## ztf-4, RRM domain-containing protein in Caenorhabditis elegans

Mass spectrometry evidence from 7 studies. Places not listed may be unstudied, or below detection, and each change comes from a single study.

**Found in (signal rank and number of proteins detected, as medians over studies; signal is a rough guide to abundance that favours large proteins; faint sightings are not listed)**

* whole organism; no. 1100 of 3500 (2 studies, 480 to 1800)
* gonad; no. 1600 of 2500 (1 study)
* young adult; no. 2700 of 4900 (1 study)
* whole animal; no. 3300 of 6000 (1 study)

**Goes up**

* whole Caenorhabditis elegans worms | ufd-3 mutant vs wild type | 2.2-fold (n=3)
* whole adult C. elegans worms | day 5 vs day 1 of adulthood, wild type | 2.5-fold (n=4)
* whole adult C. elegans worms | day 15 vs day 1 of adulthood, wild type | 3.5-fold (n=4)
* whole 4-day-old adult Caenorhabditis elegans EG1285 unc-47p::GFP GABAergic reporter worms | 200 µg/mL silica nanoparticles vs water mock control | 2-fold (n=6)

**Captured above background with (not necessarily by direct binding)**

* antiserum co-immunoprecipitations from lysate of mixed-stage Caenorhabditis elegans worms | Sip1 pull-down vs pre-immune serum control, at 37 °C | 3.6-fold (n=3)
* antiserum co-immunoprecipitations from lysate of mixed-stage Caenorhabditis elegans worms | Hsp16.2 pull-down vs pre-immune serum control, at 37 °C | 4.2-fold (n=3)